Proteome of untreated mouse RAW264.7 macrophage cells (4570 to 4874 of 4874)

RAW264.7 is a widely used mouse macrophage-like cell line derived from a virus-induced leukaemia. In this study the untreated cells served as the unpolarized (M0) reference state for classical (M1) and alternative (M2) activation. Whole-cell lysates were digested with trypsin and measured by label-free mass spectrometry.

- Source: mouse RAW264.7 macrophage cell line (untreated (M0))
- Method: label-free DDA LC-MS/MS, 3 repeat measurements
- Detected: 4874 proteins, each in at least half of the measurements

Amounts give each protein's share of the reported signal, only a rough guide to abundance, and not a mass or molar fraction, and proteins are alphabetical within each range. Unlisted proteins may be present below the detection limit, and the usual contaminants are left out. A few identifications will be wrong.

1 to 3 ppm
{"Gene name": "Aasdhppt", "Protein": "L-aminoadipate-semialdehyde dehydrogenase-phosphopantetheinyl transferase"}
{"Gene name": "Agap1", "Protein": "Arf-GAP with GTPase, ANK repeat and PH domain-containing protein 1"}
{"Gene name": "Alg3", "Protein": "Dol-P-Man:Man(5)GlcNAc(2)-PP-Dol alpha-1,3-mannosyltransferase"}
{"Gene name": "Aph1a", "Protein": "Gamma-secretase subunit APH-1A"}
{"Gene name": "Appl2", "Protein": "DCC-interacting protein 13-beta"}
{"Gene name": "Arf2", "Protein": "ADP-ribosylation factor 2"}
{"Gene name": "Arl6ip4", "Protein": "ADP-ribosylation factor-like protein 6-interacting protein 4"}
{"Gene name": "Armh3", "Protein": "Armadillo-like helical domain-containing protein 3"}
{"Gene name": "Atg2b", "Protein": "Autophagy-related protein 2 homolog B"}
{"Gene name": "Bad", "Protein": "Bcl2-associated agonist of cell death"}
{"Gene name": "Bet1", "Protein": "BET1 homolog"}
{"Gene name": "Bloc1s4", "Protein": "Biogenesis of lysosome-related organelles complex 1 subunit 4"}
{"Gene name": "Bmi1", "Protein": "Polycomb complex protein BMI-1"}
{"Gene name": "Brat1", "Protein": "Integrator complex assembly factor BRAT1"}
{"Gene name": "Bscl2", "Protein": "Seipin"}
{"Gene name": "Cactin", "Protein": "Splicing factor Cactin"}
{"Gene name": "Ccdc51", "Protein": "Mitochondrial potassium channel"}
{"Gene name": "Cd300ld3", "Protein": "CMRF35-like molecule 3"}
{"Gene name": "Cfl2", "Protein": "Cofilin-2"}
{"Gene name": "Chtf18", "Protein": "Chromosome transmission fidelity protein 18 homolog"}
{"Gene name": "Cnp", "Protein": "2',3'-cyclic-nucleotide 3'-phosphodiesterase"}
{"Gene name": "Cog8", "Protein": "Conserved oligomeric Golgi complex subunit 8"}
{"Gene name": "Coil", "Protein": "Coilin"}
{"Gene name": "Cpne8", "Protein": "Copine-8"}
{"Gene name": "Cutc", "Protein": "Copper homeostasis protein cutC homolog"}
{"Gene name": "Dennd2d", "Protein": "DENN domain-containing protein 2D"}
{"Gene name": "Dennd4b", "Protein": "DENN domain-containing protein 4B"}
{"Gene name": "Dgcr8", "Protein": "Microprocessor complex subunit DGCR8"}
{"Gene name": "Dpcd", "Protein": "Protein DPCD"}
{"Gene name": "Dph1", "Protein": "2-(3-amino-3-carboxypropyl)histidine synthase subunit 1"}
{"Gene name": "Dtd1", "Protein": "D-aminoacyl-tRNA deacylase 1"}
{"Gene name": "E2f4", "Protein": "Transcription factor E2F4"}
{"Gene name": "Elf1", "Protein": "ETS-related transcription factor Elf-1"}
{"Gene name": "Ergic2", "Protein": "Endoplasmic reticulum-Golgi intermediate compartment protein 2"}
{"Gene name": "Fbxl15", "Protein": "F-box/LRR-repeat protein 15"}
{"Gene name": "Fcgr4", "Protein": "Low affinity immunoglobulin gamma Fc region receptor III-A"}
{"Gene name": "Fcsk", "Protein": "L-fucose kinase"}
{"Gene name": "Fosl2", "Protein": "Fos-related antigen 2"}
{"Gene name": "Galnt2", "Protein": "Polypeptide N-acetylgalactosaminyltransferase 2"}
{"Gene name": "Gbp5", "Protein": "Guanylate-binding protein 5"}
{"Gene name": "Gch1", "Protein": "GTP cyclohydrolase 1"}
{"Gene name": "Gdap2", "Protein": "Ganglioside-induced differentiation-associated protein 2"}
{"Gene name": "Gon7", "Protein": "EKC/KEOPS complex subunit GON7"}
{"Gene name": "Gpat4", "Protein": "Glycerol-3-phosphate acyltransferase 4"}
{"Gene name": "Gpn3", "Protein": "GPN-loop GTPase 3"}
{"Gene name": "Il1a", "Protein": "Interleukin-1 alpha"}
{"Gene name": "Ints12", "Protein": "Integrator complex subunit 12"}
{"Gene name": "Katna1", "Protein": "Katanin p60 ATPase-containing subunit A1"}
{"Gene name": "Kctd8", "Protein": "BTB/POZ domain-containing protein KCTD8"}
{"Gene name": "Kif3b", "Protein": "Kinesin-like protein KIF3B"}
{"Gene name": "Knop1", "Protein": "Lysine-rich nucleolar protein 1"}
{"Gene name": "Knstrn", "Protein": "Small kinetochore-associated protein"}
{"Gene name": "Lamc1", "Protein": "Laminin subunit gamma-1"}
{"Gene name": "Lclat1", "Protein": "Lysocardiolipin acyltransferase 1"}
{"Gene name": "Man2a2", "Protein": "Alpha-mannosidase 2x"}
{"Gene name": "Mark3", "Protein": "MAP/microtubule affinity-regulating kinase 3"}
{"Gene name": "Mau2", "Protein": "MAU2 chromatid cohesion factor homolog"}
{"Gene name": "Mcm3ap", "Protein": "Germinal-center associated nuclear protein"}
{"Gene name": "Med17", "Protein": "Mediator of RNA polymerase II transcription subunit 17"}
{"Gene name": "Med30", "Protein": "Mediator of RNA polymerase II transcription subunit 30"}
{"Gene name": "Men1", "Protein": "Menin"}
{"Gene name": "Mgmt", "Protein": "Methylated-DNA--protein-cysteine methyltransferase"}
{"Gene name": "Mlf2", "Protein": "Myeloid leukemia factor 2"}
{"Gene name": "Mtm1", "Protein": "Myotubularin"}
{"Gene name": "Nf2", "Protein": "Merlin"}
{"Gene name": "Nfx1", "Protein": "Transcriptional repressor NF-X1"}
{"Gene name": "Ninj1", "Protein": "Ninjurin-1"}
{"Gene name": "Nol8", "Protein": "Nucleolar protein 8"}
{"Gene name": "Nr3c1", "Protein": "Glucocorticoid receptor"}
{"Gene name": "Nrf1", "Protein": "Nuclear respiratory factor 1"}
{"Gene name": "Ntpcr", "Protein": "Cancer-related nucleoside-triphosphatase homolog"}
{"Gene name": "Ocrl", "Protein": "Inositol polyphosphate 5-phosphatase OCRL"}
{"Gene name": "Pars2", "Protein": "Probable proline--tRNA ligase, mitochondrial"}
{"Gene name": "Pdlim7", "Protein": "PDZ and LIM domain protein 7"}
{"Gene name": "Pdrg1", "Protein": "p53 and DNA damage-regulated protein 1"}
{"Gene name": "Pdxp", "Protein": "Chronophin"}
{"Gene name": "Phyh", "Protein": "Phytanoyl-CoA dioxygenase, peroxisomal"}
{"Gene name": "Pi4k2b", "Protein": "Phosphatidylinositol 4-kinase type 2-beta"}
{"Gene name": "Pigq", "Protein": "Phosphatidylinositol N-acetylglucosaminyltransferase subunit Q"}
{"Gene name": "Pphln1", "Protein": "Periphilin-1"}
{"Gene name": "Prc1", "Protein": "Protein regulator of cytokinesis 1"}
{"Gene name": "Prkci", "Protein": "Protein kinase C iota type"}
{"Gene name": "Prkd2", "Protein": "Serine/threonine-protein kinase D2"}
{"Gene name": "Prorp", "Protein": "Mitochondrial ribonuclease P catalytic subunit"}
{"Gene name": "Pus3", "Protein": "tRNA pseudouridine(38/39) synthase"}
{"Gene name": "Rab11fip5", "Protein": "Rab11 family-interacting protein 5"}
{"Gene name": "Rab22a", "Protein": "Ras-related protein Rab-22A"}
{"Gene name": "Rbm33", "Protein": "RNA-binding protein 33"}
{"Gene name": "Reep4", "Protein": "Receptor expression-enhancing protein 4"}
{"Gene name": "Retreg1", "Protein": "Reticulophagy regulator 1"}
{"Gene name": "Rftn1", "Protein": "Raftlin"}
{"Gene name": "Rhbdd1", "Protein": "Rhomboid-related protein 4"}
{"Gene name": "Ring1", "Protein": "E3 ubiquitin-protein ligase RING1"}
{"Gene name": "Rnaset2a", "Protein": "Ribonuclease T2-A"}
{"Gene name": "Rnf123", "Protein": "E3 ubiquitin-protein ligase RNF123"}
{"Gene name": "Rnf149", "Protein": "E3 ubiquitin-protein ligase RNF149"}
{"Gene name": "Rragb", "Protein": "Ras-related GTP-binding protein B"}
{"Gene name": "Scfd2", "Protein": "Sec1 family domain-containing protein 2"}
{"Gene name": "Sfswap", "Protein": "Splicing factor, suppressor of white-apricot homolog"}
{"Gene name": "Slbp", "Protein": "Histone RNA hairpin-binding protein"}
{"Gene name": "Slc25a40", "Protein": "Mitochondrial glutathione transporter SLC25A40"}
{"Gene name": "Slc27a4", "Protein": "Long-chain fatty acid transport protein 4"}
{"Gene name": "Slc43a2", "Protein": "Large neutral amino acids transporter small subunit 4"}
{"Gene name": "Slc66a2", "Protein": "Solute carrier family 66 member 2"}
{"Gene name": "Slc7a6os", "Protein": "Probable RNA polymerase II nuclear localization protein SLC7A6OS"}
{"Gene name": "Smyd2", "Protein": "N-lysine methyltransferase SMYD2"}
{"Gene name": "Snx24", "Protein": "Sorting nexin-24"}
{"Gene name": "Srxn1", "Protein": "Sulfiredoxin-1"}
{"Gene name": "Suds3", "Protein": "Sin3 histone deacetylase corepressor complex component SDS3"}
{"Gene name": "Taf5", "Protein": "Transcription initiation factor TFIID subunit 5"}
{"Gene name": "Tbc1d1", "Protein": "TBC1 domain family member 1"}
{"Gene name": "Tbc1d22a", "Protein": "TBC1 domain family member 22A"}
{"Gene name": "Tbck", "Protein": "TBC domain-containing protein kinase-like protein"}
{"Gene name": "Tbl1xr1", "Protein": "F-box-like/WD repeat-containing protein TBL1XR1"}
{"Gene name": "Terf2", "Protein": "Telomeric repeat-binding factor 2"}
{"Gene name": "Tfcp2", "Protein": "Alpha-globin transcription factor CP2"}
{"Gene name": "Tgs1", "Protein": "Trimethylguanosine synthase"}
{"Gene name": "Tln2", "Protein": "Talin-2"}
{"Gene name": "Ttc33", "Protein": "Tetratricopeptide repeat protein 33"}
{"Gene name": "Ttc9c", "Protein": "Tetratricopeptide repeat protein 9C"}
{"Gene name": "Txndc15", "Protein": "Thioredoxin domain-containing protein 15"}
{"Gene name": "Ubp1", "Protein": "Upstream-binding protein 1"}
{"Gene name": "Uhrf2", "Protein": "E3 ubiquitin-protein ligase UHRF2"}
{"Gene name": "Usp18", "Protein": "Ubl carboxyl-terminal hydrolase 18"}
{"Gene name": "Vcpkmt", "Protein": "Protein N-lysine methyltransferase METTL21D"}
{"Gene name": "Vps37c", "Protein": "Vacuolar protein sorting-associated protein 37C"}
{"Gene name": "Wdr44", "Protein": "WD repeat-containing protein 44"}
{"Gene name": "Wdr62", "Protein": "WD repeat-containing protein 62"}
{"Gene name": "Wdr89", "Protein": "WD repeat-containing protein 89"}
{"Gene name": "Wwox", "Protein": "WW domain-containing oxidoreductase"}
{"Gene name": "Ydjc", "Protein": "Carbohydrate deacetylase"}
{"Gene name": "Zfand2b", "Protein": "AN1-type zinc finger protein 2B"}
{"Gene name": "Zmym2", "Protein": "Zinc finger MYM-type protein 2"}
{"Gene name": "Znhit6", "Protein": "Box C/D snoRNA protein 1"}

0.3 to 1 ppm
{"Gene name": "Agpat2", "Description": "1-acyl-sn-glycerol-3-phosphate acyltransferase beta"}
{"Gene name": "Agpat4", "Description": "1-acyl-sn-glycerol-3-phosphate acyltransferase delta"}
{"Gene name": "Angel2", "Description": "Protein angel homolog 2"}
{"Gene name": "Ap4e1", "Description": "AP-4 complex subunit epsilon-1"}
{"Gene name": "Ap5z1", "Description": "AP-5 complex subunit zeta-1"}
{"Gene name": "Arrdc1", "Description": "Arrestin domain-containing protein 1"}
{"Gene name": "Asb6", "Description": "Ankyrin repeat and SOCS box protein 6"}
{"Gene name": "Atp11c", "Description": "Phospholipid-transporting ATPase 11C"}
{"Gene name": "Aurka", "Description": "Aurora kinase A"}
{"Gene name": "Bag4", "Description": "BAG family molecular chaperone regulator 4"}
{"Gene name": "Bbx", "Description": "HMG box transcription factor BBX"}
{"Gene name": "Bicd1", "Description": "Protein bicaudal D homolog 1"}
{"Gene name": "Bloc1s6", "Description": "Biogenesis of lysosome-related organelles complex 1 subunit 6"}
{"Gene name": "Brap", "Description": "BRCA1-associated protein"}
{"Gene name": "Cab39l", "Description": "Calcium-binding protein 39-like"}
{"Gene name": "Ccl9", "Description": "C-C motif chemokine 9"}
{"Gene name": "Ccnl1", "Description": "Cyclin-L1"}
{"Gene name": "Cd86", "Description": "T-lymphocyte activation antigen CD86"}
{"Gene name": "Cds2", "Description": "Phosphatidate cytidylyltransferase 2"}
{"Gene name": "Cemip2", "Description": "Cell surface hyaluronidase"}
{"Gene name": "Cfap418", "Description": "Cilia- and flagella-associated protein 418"}
{"Gene name": "Cog6", "Description": "Conserved oligomeric Golgi complex subunit 6"}
{"Gene name": "Crat", "Description": "Carnitine O-acetyltransferase"}
{"Gene name": "Crot", "Description": "Peroxisomal carnitine O-octanoyltransferase"}
{"Gene name": "Csad", "Description": "Cysteine sulfinic acid decarboxylase"}
{"Gene name": "Dapk3", "Description": "Death-associated protein kinase 3"}
{"Gene name": "Diablo", "Description": "Diablo IAP-binding mitochondrial protein"}
{"Gene name": "Dnajc17", "Description": "DnaJ homolog subfamily C member 17"}
{"Gene name": "Dvl2", "Description": "Segment polarity protein dishevelled homolog DVL-2"}
{"Gene name": "Ehd2", "Description": "EH domain-containing protein 2"}
{"Gene name": "Eif1b", "Description": "Eukaryotic translation initiation factor 1b"}
{"Gene name": "Eif4ebp2", "Description": "Eukaryotic translation initiation factor 4E-binding protein 2"}
{"Gene name": "Entpd5", "Description": "Ectonucleoside triphosphate diphosphohydrolase 5"}
{"Gene name": "Exd2", "Description": "Exonuclease 3'-5' domain-containing protein 2"}
{"Gene name": "Fastkd5", "Description": "FAST kinase domain-containing protein 5, mitochondrial"}
{"Gene name": "Fhip2a", "Description": "FHF complex subunit HOOK interacting protein 2A"}
{"Gene name": "Fntb", "Description": "Protein farnesyltransferase subunit beta"}
{"Gene name": "Fosl1", "Description": "Fos-related antigen 1"}
{"Gene name": "Gabarapl1", "Description": "Gamma-aminobutyric acid receptor-associated protein-like 1"}
{"Gene name": "Gca", "Description": "Grancalcin"}
{"Gene name": "Glce", "Description": "D-glucuronyl C5-epimerase"}
{"Gene name": "Glipr2", "Description": "Golgi-associated plant pathogenesis-related protein 1"}
{"Gene name": "Gmnn", "Description": "Geminin"}
{"Gene name": "Gnpda2", "Description": "Glucosamine-6-phosphate deaminase 2"}
{"Gene name": "Gorasp1", "Description": "Golgi reassembly-stacking protein 1"}
{"Gene name": "Gtpbp10", "Description": "GTP-binding protein 10"}
{"Gene name": "Gxylt1", "Description": "Glucoside xylosyltransferase 1"}
{"Gene name": "H3c2", "Description": "Histone H3.2"}
{"Gene name": "Haus3", "Description": "HAUS augmin-like complex subunit 3"}
{"Gene name": "Hdac3", "Description": "Histone deacetylase 3"}
{"Gene name": "Heatr5a", "Description": "HEAT repeat-containing protein 5A"}
{"Gene name": "Hgh1", "Description": "Protein HGH1 homolog"}
{"Gene name": "Hmces", "Description": "Abasic site processing protein HMCES"}
{"Gene name": "Hps3", "Description": "BLOC-2 complex member HPS3"}
{"Gene name": "Ift22", "Description": "Intraflagellar transport protein 22 homolog"}
{"Gene name": "Il18", "Description": "Interleukin-18"}
{"Gene name": "Il1b", "Description": "Interleukin-1 beta"}
{"Gene name": "Il1rn", "Description": "Interleukin-1 receptor antagonist protein"}
{"Gene name": "Ing4", "Description": "Inhibitor of growth protein 4"}
{"Gene name": "Itgb7", "Description": "Integrin beta-7"}
{"Gene name": "Jun", "Description": "Transcription factor Jun"}
{"Gene name": "Kcnn4", "Description": "Intermediate conductance calcium-activated potassium channel protein 4"}
{"Gene name": "Kdm2a", "Description": "Lysine-specific demethylase 2A"}
{"Gene name": "Kif16b", "Description": "Kinesin-like protein KIF16B"}
{"Gene name": "Kif21b", "Description": "Kinesin-like protein KIF21B"}
{"Gene name": "Kif22", "Description": "Kinesin-like protein KIF22"}
{"Gene name": "Kti12", "Description": "Protein KTI12 homolog"}
{"Gene name": "L2hgdh", "Description": "L-2-hydroxyglutarate dehydrogenase, mitochondrial"}
{"Gene name": "Lonp2", "Description": "Lon protease homolog 2, peroxisomal"}
{"Gene name": "Lrrc25", "Description": "Leucine-rich repeat-containing protein 25"}
{"Gene name": "Lrrc8a", "Description": "Volume-regulated anion channel subunit LRRC8A"}
{"Gene name": "Map3k2", "Description": "Mitogen-activated protein kinase kinase kinase 2"}
{"Gene name": "Maz", "Description": "Myc-associated zinc finger protein"}
{"Gene name": "Mcrip2", "Description": "MAPK regulated corepressor interacting protein 2"}
{"Gene name": "Med28", "Description": "Mediator of RNA polymerase II transcription subunit 28"}
{"Gene name": "Minpp1", "Description": "Multiple inositol polyphosphate phosphatase 1"}
{"Gene name": "Mlycd", "Description": "Malonyl-CoA decarboxylase, mitochondrial"}
{"Gene name": "Mocs2", "Description": "Molybdopterin synthase sulfur carrier subunit"}
{"Gene name": "Mycn", "Description": "N-myc proto-oncogene protein"}
{"Gene name": "N4bp2l1", "Description": "NEDD4-binding protein 2-like 1"}
{"Gene name": "Naa38", "Description": "N-alpha-acetyltransferase 38, NatC auxiliary subunit"}
{"Gene name": "Naip2", "Description": "Baculoviral IAP repeat-containing protein 1b"}
{"Gene name": "Ncaph2", "Description": "Condensin-2 complex subunit H2"}
{"Gene name": "Ncoa3", "Description": "Nuclear receptor coactivator 3"}
{"Gene name": "Ncor2", "Description": "Nuclear receptor corepressor 2"}
{"Gene name": "Nlrp1b", "Description": "NACHT, LRR and PYD domains-containing protein 1b allele 5"}
{"Gene name": "Nme7", "Description": "Nucleoside diphosphate kinase homolog 7"}
{"Gene name": "Nsun5", "Description": "28S rRNA (cytosine-C(5))-methyltransferase"}
{"Gene name": "Ogfod1", "Description": "Prolyl 3-hydroxylase OGFOD1"}
{"Gene name": "Otud7b", "Description": "OTU domain-containing protein 7B"}
{"Gene name": "Paox", "Description": "Peroxisomal N(1)-acetyl-spermine/spermidine oxidase"}
{"Gene name": "Parp2", "Description": "Poly [ADP-ribose] polymerase 2"}
{"Gene name": "Pbxip1", "Description": "Pre-B-cell leukemia transcription factor-interacting protein 1"}
{"Gene name": "Pctp", "Description": "Phosphatidylcholine transfer protein"}
{"Gene name": "Phkb", "Description": "Phosphorylase b kinase regulatory subunit beta"}
{"Gene name": "Pi4kb", "Description": "Phosphatidylinositol 4-kinase beta"}
{"Gene name": "Pik3r6", "Description": "Phosphoinositide 3-kinase regulatory subunit 6"}
{"Gene name": "Pkn2", "Description": "Serine/threonine-protein kinase N2"}
{"Gene name": "Plaur", "Description": "Urokinase plasminogen activator surface receptor"}
{"Gene name": "Plekhb2", "Description": "Pleckstrin homology domain-containing family B member 2"}
{"Gene name": "Pnpla6", "Description": "Patatin-like phospholipase domain-containing protein 6"}
{"Gene name": "Prkd3", "Description": "Serine/threonine-protein kinase D3"}
{"Gene name": "Ptpmt1", "Description": "Phosphatidylglycerophosphatase and protein-tyrosine phosphatase 1"}
{"Gene name": "Ptpn22", "Description": "Tyrosine-protein phosphatase non-receptor type 22"}
{"Gene name": "Ptpro", "Description": "Receptor-type tyrosine-protein phosphatase O"}
{"Gene name": "Qsox2", "Description": "Sulfhydryl oxidase 2"}
{"Gene name": "Rab43", "Description": "Ras-related protein Rab-43"}
{"Gene name": "Rap2a", "Description": "Ras-related protein Rap-2a"}
{"Gene name": "Rassf5", "Description": "Ras association domain-containing protein 5"}
{"Gene name": "Reep6", "Description": "Receptor expression-enhancing protein 6"}
{"Gene name": "Rimoc1", "Description": "RAB7A-interacting MON1-CCZ1 complex subunit 1"}
{"Gene name": "Rnf130", "Description": "E3 ubiquitin-protein ligase RNF130"}
{"Gene name": "Rsad2", "Description": "S-adenosylmethionine-dependent nucleotide dehydratase RSAD2"}
{"Gene name": "Rusf1", "Description": "RUS family member 1"}
{"Gene name": "Rxra", "Description": "Retinoic acid receptor RXR-alpha"}
{"Gene name": "Sbf1", "Description": "Myotubularin-related protein 5"}
{"Gene name": "Scrib", "Description": "Protein scribble homolog"}
{"Gene name": "Scrn2", "Description": "Secernin-2"}
{"Gene name": "Secisbp2l", "Description": "Selenocysteine insertion sequence-binding protein 2-like"}
{"Gene name": "Sh3bp2", "Description": "SH3 domain-binding protein 2"}
{"Gene name": "Sidt2", "Description": "SID1 transmembrane family member 2"}
{"Gene name": "Sirt6", "Description": "NAD-dependent protein deacylase sirtuin-6"}
{"Gene name": "Slc15a3", "Description": "Solute carrier family 15 member 3"}
{"Gene name": "Slc29a1", "Description": "Equilibrative nucleoside transporter 1"}
{"Gene name": "Slc30a6", "Description": "Zinc transporter 6"}
{"Gene name": "Slc39a10", "Description": "Zinc transporter ZIP10"}
{"Gene name": "Slmap", "Description": "Sarcolemmal membrane-associated protein"}
{"Gene name": "Smg8", "Description": "Nonsense-mediated mRNA decay factor SMG8"}
{"Gene name": "Spart", "Description": "Spartin"}
{"Gene name": "Surf2", "Description": "Surfeit locus protein 2"}
{"Gene name": "Tcf25", "Description": "Ribosome quality control complex subunit TCF25"}
{"Gene name": "Telo2", "Description": "Telomere length regulation protein TEL2 homolog"}
{"Gene name": "Thap11", "Description": "THAP domain-containing protein 11"}
{"Gene name": "Tor4a", "Description": "Torsin-4A"}
{"Gene name": "Trappc6a", "Description": "Trafficking protein particle complex subunit 6A"}
{"Gene name": "Trim26", "Description": "Tripartite motif-containing protein 26"}
{"Gene name": "Trmt13", "Description": "tRNA:m(4)X modification enzyme TRM13 homolog"}
{"Gene name": "Tubb1", "Description": "Tubulin beta-1 chain"}
{"Gene name": "Uaca", "Description": "Uveal autoantigen with coiled-coil domains and ankyrin repeats"}
{"Gene name": "Uap1", "Description": "UDP-N-acetylhexosamine pyrophosphorylase"}
{"Gene name": "Ube2g1", "Description": "Ubiquitin-conjugating enzyme E2 G1"}
{"Gene name": "Ube2l6", "Description": "Ubiquitin/ISG15-conjugating enzyme E2 L6"}
{"Gene name": "Upp1", "Description": "Uridine phosphorylase 1"}
{"Gene name": "Usb1", "Description": "U6 snRNA phosphodiesterase 1"}
{"Gene name": "Usp45", "Description": "Ubiquitin carboxyl-terminal hydrolase 45"}
{"Gene name": "Xpo6", "Description": "Exportin-6"}
{"Gene name": "Zdhhc17", "Description": "Palmitoyltransferase ZDHHC17"}
{"Gene name": "Zfand5", "Description": "AN1-type zinc finger protein 5"}
{"Gene name": "Zfp292", "Description": "Zinc finger protein 292"}
{"Gene name": "Znf598", "Description": "E3 ubiquitin-protein ligase ZNF598"}
{"Gene name": "Zyg11b", "Description": "Protein zyg-11 homolog B"}

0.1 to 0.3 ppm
{"Gene name": "Arg2", "Protein": "Arginase-2, mitochondrial"}
{"Gene name": "Cdk18", "Protein": "Cyclin-dependent kinase 18"}
{"Gene name": "Clec7a", "Protein": "C-type lectin domain family 7 member A"}
{"Gene name": "Cstf2t", "Protein": "Cleavage stimulation factor subunit 2 tau variant"}
{"Gene name": "Exoc6b", "Protein": "Exocyst complex component 6B"}
{"Gene name": "Gtpbp8", "Protein": "GTP-binding protein 8"}
{"Gene name": "Gvin1", "Protein": "Interferon-induced very large GTPase 1"}
{"Gene name": "Hfe", "Protein": "Hereditary hemochromatosis protein homolog"}
{"Gene name": "Mapk8", "Protein": "Mitogen-activated protein kinase 8"}
{"Gene name": "Mtrr", "Protein": "Methionine synthase reductase"}
{"Gene name": "Naa16", "Protein": "N-alpha-acetyltransferase 16, NatA auxiliary subunit"}
{"Gene name": "Oxa1l", "Protein": "Mitochondrial inner membrane protein OXA1L"}
{"Gene name": "Pptc7", "Protein": "Protein phosphatase PTC7 homolog"}
{"Gene name": "Procr", "Protein": "Endothelial protein C receptor"}
{"Gene name": "Smarca1", "Protein": "SWI/SNF-related matrix-associated actin-dependent regulator of chromatin subfamily A member 1"}
{"Gene name": "Stk11ip", "Protein": "Serine/threonine-protein kinase 11-interacting protein"}
{"Gene name": "Trio", "Protein": "Triple functional domain protein"}
{"Gene name": "Xiap", "Protein": "E3 ubiquitin-protein ligase XIAP"}

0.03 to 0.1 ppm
{"Gene": "Jmjd1c", "Protein name": "Probable JmjC domain-containing histone demethylation protein 2C"}
{"Gene": "Tut4", "Protein name": "Terminal uridylyltransferase 4"}